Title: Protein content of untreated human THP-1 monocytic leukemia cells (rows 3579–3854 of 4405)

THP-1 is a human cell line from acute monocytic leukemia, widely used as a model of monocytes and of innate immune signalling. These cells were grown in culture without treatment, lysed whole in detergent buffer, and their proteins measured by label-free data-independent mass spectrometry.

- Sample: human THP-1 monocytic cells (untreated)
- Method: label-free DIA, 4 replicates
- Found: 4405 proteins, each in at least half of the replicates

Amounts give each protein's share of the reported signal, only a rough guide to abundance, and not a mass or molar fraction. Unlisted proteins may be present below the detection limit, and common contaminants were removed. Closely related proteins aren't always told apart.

3579. HDGF [P51858] | 24 ppm
3580. PIPOX [Q9P0Z9] | 24 ppm
3581. TRANK1 [O15050] | 24 ppm
3582. RAB33A [Q14088] | 24 ppm
3583. ATP2A3 [Q93084] | 24 ppm
3584. DPH1 [Q9BZG8] | 24 ppm
3585. EHMT1 [Q9H9B1] | 24 ppm
3586. EIF2D [P41214] | 24 ppm
3587. VDR [P11473] | 24 ppm
3588. H2AC4/H2AC25/H2AC6 [P04908] | 24 ppm
3589. APOE [P02649] | 24 ppm
3590. AP5Z1 [O43299] | 24 ppm
3591. MARCHF7 [Q9H992] | 24 ppm
3592. NFKBIE [O00221] | 24 ppm
3593. ATR [Q13535] | 24 ppm
3594. NOA1 [Q8NC60] | 24 ppm
3595. SKA3 [Q8IX90] | 24 ppm
3596. GPHN [Q9NQX3] | 24 ppm
3597. PAN3 [Q58A45] | 24 ppm
3598. SRP54 [P61011] | 24 ppm
3599. DIS3L2 [Q8IYB7] | 24 ppm
3600. AGFG1 [P52594] | 24 ppm
3601. EEFSEC [P57772] | 24 ppm
3602. EIF2S2 [P20042] | 24 ppm
3603. HSF1 [Q00613] | 24 ppm
3604. MIB1 [Q86YT6] | 24 ppm
3605. XPO4 [Q9C0E2] | 24 ppm
3606. IFT172 [Q9UG01] | 24 ppm
3607. GCC2 [Q8IWJ2] | 24 ppm
3608. FBXL18 [Q96ME1] | 24 ppm
3609. DDX24 [Q9GZR7] | 24 ppm
3610. ELMO1 [Q92556] | 24 ppm
3611. GPATCH11 [Q8N954] | 24 ppm
3612. MPRIP [Q6WCQ1] | 24 ppm
3613. POSTN [Q15063] | 24 ppm
3614. SETDB1 [Q15047] | 23 ppm
3615. CGAS [Q8N884] | 23 ppm
3616. COMMD5 [Q9GZQ3] | 23 ppm
3617. MRRF [Q96E11] | 23 ppm
3618. PHF12 [Q96QT6] | 23 ppm
3619. RHOT1 [Q8IXI2] | 23 ppm
3620. CSNK1E [P49674] | 23 ppm
3621. PMS1 [P54277] | 23 ppm
3622. FNBP4 [Q8N3X1] | 23 ppm
3623. GALM [Q96C23] | 23 ppm
3624. TSC22D4 [Q9Y3Q8] | 23 ppm
3625. ABCB8 [Q9NUT2] | 23 ppm
3626. DDX11 [Q96FC9] | 23 ppm
3627. ARHGEF11 [O15085] | 23 ppm
3628. MAST3 [O60307] | 23 ppm
3629. PIP5K1C [O60331] | 23 ppm
3630. RDH13 [Q8NBN7] | 23 ppm
3631. TARDBP [Q13148] | 23 ppm
3632. WWC2 [Q6AWC2] | 23 ppm
3633. APP [P05067] | 23 ppm
3634. MAP3K20 [Q9NYL2] | 23 ppm
3635. D2HGDH [Q8N465] | 23 ppm
3636. KIF20A [O95235] | 23 ppm
3637. RAB11FIP5 [Q9BXF6] | 23 ppm
3638. RIOK2 [Q9BVS4] | 23 ppm
3639. PPIL4 [Q8WUA2] | 23 ppm
3640. PARP4 [Q9UKK3] | 23 ppm
3641. FTSJ1 [Q9UET6] | 23 ppm
3642. CMSS1 [Q9BQ75] | 23 ppm
3643. FPGS [Q05932] | 23 ppm
3644. MAGT1 [Q9H0U3] | 23 ppm
3645. DIS3L [Q8TF46] | 23 ppm
3646. IRF3 [Q14653] | 23 ppm
3647. KIF7 [Q2M1P5] | 23 ppm
3648. MIOS [Q9NXC5] | 23 ppm
3649. MED1 [Q15648] | 23 ppm
3650. CCDC51 [Q96ER9] | 23 ppm
3651. CDCA7L [Q96GN5] | 23 ppm
3652. RAD51C [O43502] | 23 ppm
3653. ZNF124 [Q15973] | 22 ppm
3654. UBAP2L [Q14157] | 22 ppm
3655. RIOX1 [Q9H6W3] | 22 ppm
3656. QNG1 [Q5T6V5] | 22 ppm
3657. LTN1 [O94822] | 22 ppm
3658. GOSR1 [O95249] | 22 ppm
3659. DUS1L [Q6P1R4] | 22 ppm
3660. QPRT [Q15274] | 22 ppm
3661. EML4 [Q9HC35] | 22 ppm
3662. ANKRD50 [Q9ULJ7] | 22 ppm
3663. DENND1C [Q8IV53] | 22 ppm
3664. TOPORS [Q9NS56] | 22 ppm
3665. PGRMC1 [O00264] | 22 ppm
3666. RCOR1 [Q9UKL0] | 22 ppm
3667. OBSL1 [O75147] | 22 ppm
3668. HK3 [P52790] | 22 ppm
3669. MINK1 [Q8N4C8] | 22 ppm
3670. ACAT2 [Q9BWD1] | 22 ppm
3671. ACOT4 [Q8N9L9] | 22 ppm
3672. NTAN1 [Q96AB6] | 22 ppm
3673. TRIM22 [Q8IYM9] | 22 ppm
3674. LGALS9 [O00182] | 22 ppm
3675. CD109 [Q6YHK3] | 22 ppm
3676. PSTPIP1 [O43586] | 22 ppm
3677. GSDME [O60443] | 22 ppm
3678. SEC24B [O95487] | 22 ppm
3679. NYNRIN [Q9P2P1] | 22 ppm
3680. CEP192 [Q8TEP8] | 22 ppm
3681. KNTC1 [P50748] | 22 ppm
3682. TSEN54 [Q7Z6J9] | 22 ppm
3683. MED23 [Q9ULK4] | 22 ppm
3684. SLC25A12 [O75746] | 22 ppm
3685. TAF1C [Q15572] | 22 ppm
3686. AOC1 [P19801] | 22 ppm
3687. ANKRD27 [Q96NW4] | 22 ppm
3688. CAND2 [O75155] | 21 ppm
3689. GALNS [P34059] | 21 ppm
3690. MAP2K2 [P36507] | 21 ppm
3691. TRAPPC1 [Q9Y5R8] | 21 ppm
3692. DDX60 [Q8IY21] | 21 ppm
3693. FBXO42 [Q6P3S6] | 21 ppm
3694. AFF4 [Q9UHB7] | 21 ppm
3695. MAN1A1 [P33908] | 21 ppm
3696. ZFYVE1 [Q9HBF4] | 21 ppm
3697. DTL [Q9NZJ0] | 21 ppm
3698. LIN54 [Q6MZP7] | 21 ppm
3699. GPANK1 [O95872] | 21 ppm
3700. EHD2 [Q9NZN4] | 21 ppm
3701. ISCA2 [Q86U28] | 21 ppm
3702. FAT1 [Q14517] | 21 ppm
3703. JMJD1C [Q15652] | 21 ppm
3704. SDCCAG8 [Q86SQ7] | 21 ppm
3705. DVL1 [O14640] | 21 ppm
3706. STXBP1 [P61764] | 21 ppm
3707. PRAM1 [Q96QH2] | 21 ppm
3708. BUB1 [O43683] | 21 ppm
3709. STAU2 [Q9NUL3] | 21 ppm
3710. TCEAL4/TCEAL2 [Q96EI5] | 21 ppm
3711. TFAP4 [Q01664] | 21 ppm
3712. CCNA2 [P20248] | 21 ppm
3713. EMC4 [Q5J8M3] | 21 ppm
3714. PAIP1 [Q9H074] | 21 ppm
3715. SUGP1 [Q8IWZ8] | 21 ppm
3716. SSH2 [Q76I76] | 21 ppm
3717. PIK3CD [O00329] | 21 ppm
3718. LRRK1 [Q38SD2] | 21 ppm
3719. GOLGA1 [Q92805] | 21 ppm
3720. METTL17 [Q9H7H0] | 21 ppm
3721. CLP1 [Q92989] | 21 ppm
3722. ATP6V0A2 [Q9Y487] | 21 ppm
3723. MILR1 [Q7Z6M3] | 21 ppm
3724. GALC [P54803] | 21 ppm
3725. NAA30 [Q147X3] | 21 ppm
3726. SDF4 [Q9BRK5] | 21 ppm
3727. FANCA [O15360] | 21 ppm
3728. ACSL1 [P33121] | 20 ppm
3729. NEK4 [P51957] | 20 ppm
3730. CAMKK2 [Q96RR4] | 20 ppm
3731. TRMT5 [Q32P41] | 20 ppm
3732. SARDH [Q9UL12] | 20 ppm
3733. IFRD1 [O00458] | 20 ppm
3734. GZF1 [Q9H116] | 20 ppm
3735. NDUFB1 [O75438] | 20 ppm
3736. DNAJC16 [Q9Y2G8] | 20 ppm
3737. PGS1 [Q32NB8] | 20 ppm
3738. ZNF669 [Q96BR6] | 20 ppm
3739. DGKQ [P52824] | 20 ppm
3740. VPS13D [Q5THJ4] | 20 ppm
3741. ASB1 [Q9Y576] | 20 ppm
3742. BPGM [P07738] | 20 ppm
3743. PRKD2 [Q9BZL6] | 20 ppm
3744. TOR3A [Q9H497] | 20 ppm
3745. SCAP [Q12770] | 20 ppm
3746. SHKBP1 [Q8TBC3] | 20 ppm
3747. GSR [P00390] | 20 ppm
3748. AP2B1 [P63010] | 20 ppm
3749. ZNF574 [Q6ZN55] | 20 ppm
3750. FANCD2 [Q9BXW9] | 20 ppm
3751. DGKE [P52429] | 20 ppm
3752. CASP8AP2 [Q9UKL3] | 20 ppm
3753. SHFL [Q9NUL5] | 20 ppm
3754. RNASEH1 [O60930] | 20 ppm
3755. SYNJ2BP [P57105] | 20 ppm
3756. BLOC1S1 [P78537] | 20 ppm
3757. PTPN9 [P43378] | 20 ppm
3758. FASTKD3 [Q14CZ7] | 20 ppm
3759. MAP2K3 [P46734] | 20 ppm
3760. ELP4 [Q96EB1] | 20 ppm
3761. FIG4 [Q92562] | 20 ppm
3762. BPNT2 [Q9NX62] | 20 ppm
3763. NHERF2 [Q15599] | 20 ppm
3764. RARS2 [Q5T160] | 20 ppm
3765. GTPBP3 [Q969Y2] | 20 ppm
3766. ARB2A [Q8WUF8] | 20 ppm
3767. CLCC1 [Q96S66] | 19 ppm
3768. STAT5A [P42229] | 19 ppm
3769. CDCA5 [Q96FF9] | 19 ppm
3770. ZZEF1 [O43149] | 19 ppm
3771. POLRMT [O00411] | 19 ppm
3772. SHMT1 [P34896] | 19 ppm
3773. SPRYD7 [Q5W111] | 19 ppm
3774. TUBB3 [Q13509] | 19 ppm
3775. EEA1 [Q15075] | 19 ppm
3776. DHRS9 [Q9BPW9] | 19 ppm
3777. NLE1 [Q9NVX2] | 19 ppm
3778. NSMCE4A [Q9NXX6] | 19 ppm
3779. ZDHHC5 [Q9C0B5] | 19 ppm
3780. COL18A1 [P39060] | 19 ppm
3781. AGAP3 [Q96P47] | 19 ppm
3782. TAF2 [Q6P1X5] | 19 ppm
3783. NGLY1 [Q96IV0] | 19 ppm
3784. UBN2 [Q6ZU65] | 19 ppm
3785. EXOC6 [Q8TAG9] | 19 ppm
3786. CENPS [Q8N2Z9] | 19 ppm
3787. AMFR [Q9UKV5] | 19 ppm
3788. TUBGCP6 [Q96RT7] | 19 ppm
3789. NR2F6 [P10588] | 19 ppm
3790. DRG2 [P55039] | 19 ppm
3791. DHX35 [Q9H5Z1] | 19 ppm
3792. ZNF696 [Q9H7X3] | 19 ppm
3793. CASP2 [P42575] | 19 ppm
3794. USP15 [Q9Y4E8] | 19 ppm
3795. YEATS2 [Q9ULM3] | 19 ppm
3796. RSF1 [Q96T23] | 19 ppm
3797. HMG20B [Q9P0W2] | 19 ppm
3798. SAP18 [O00422] | 19 ppm
3799. HMOX1 [P09601] | 19 ppm
3800. WRN [Q14191] | 19 ppm
3801. N4BP1 [O75113] | 19 ppm
3802. NOL8 [Q76FK4] | 19 ppm
3803. ATL3 [Q6DD88] | 19 ppm
3804. LRCH3 [Q96II8] | 19 ppm
3805. PASK [Q96RG2] | 19 ppm
3806. ZNF148 [Q9UQR1] | 19 ppm
3807. MED27 [Q6P2C8] | 19 ppm
3808. WIPF2 [Q8TF74] | 19 ppm
3809. FLAD1 [Q8NFF5] | 18 ppm
3810. TBXAS1 [P24557] | 18 ppm
3811. CYC1 [P08574] | 18 ppm
3812. GSTZ1 [O43708] | 18 ppm
3813. RIDA [P52758] | 18 ppm
3814. RPL7L1 [Q6DKI1] | 18 ppm
3815. ZNF93 [P35789] | 18 ppm
3816. SYNJ1 [O43426] | 18 ppm
3817. DGKZ [Q13574] | 18 ppm
3818. DDX59 [Q5T1V6] | 18 ppm
3819. CDK5RAP2 [Q96SN8] | 18 ppm
3820. RFTN1 [Q14699] | 18 ppm
3821. RAPGEF1 [Q13905] | 18 ppm
3822. TBC1D23 [Q9NUY8] | 18 ppm
3823. PLXND1 [Q9Y4D7] | 18 ppm
3824. CDCA2 [Q69YH5] | 18 ppm
3825. POFUT1 [Q9H488] | 18 ppm
3826. PCID2 [Q5JVF3] | 18 ppm
3827. SEMA4B [Q9NPR2] | 18 ppm
3828. LRRC20 [Q8TCA0] | 18 ppm
3829. TAPT1 [Q6NXT6] | 18 ppm
3830. OASL [Q15646] | 18 ppm
3831. SMG9 [Q9H0W8] | 18 ppm
3832. DTX3L [Q8TDB6] | 18 ppm
3833. XIAP [P98170] | 18 ppm
3834. LDHD [Q86WU2] | 18 ppm
3835. LRRFIP1 [Q32MZ4] | 18 ppm
3836. KTN1 [Q86UP2] | 18 ppm
3837. IMPACT [Q9P2X3] | 18 ppm
3838. TRIM26 [Q12899] | 18 ppm
3839. IFI44 [Q8TCB0] | 18 ppm
3840. MSH3 [P20585] | 18 ppm
3841. FBXL6 [Q8N531] | 18 ppm
3842. NEDD8 [Q15843] | 18 ppm
3843. SIK3 [Q9Y2K2] | 18 ppm
3844. ESPL1 [Q14674] | 18 ppm
3845. IL3RA [P26951] | 18 ppm
3846. TRAF6 [Q9Y4K3] | 18 ppm
3847. SAC3D1 [A6NKF1] | 18 ppm
3848. RCC1L [Q96I51] | 18 ppm
3849. PPP4R3B [Q5MIZ7] | 18 ppm
3850. PTAR1 [Q7Z6K3] | 18 ppm
3851. GSTM1 [P09488] | 17 ppm
3852. PNO1 [Q9NRX1] | 17 ppm
3853. BASP1 [P80723] | 17 ppm
3854. GGT7 [Q9UJ14] | 17 ppm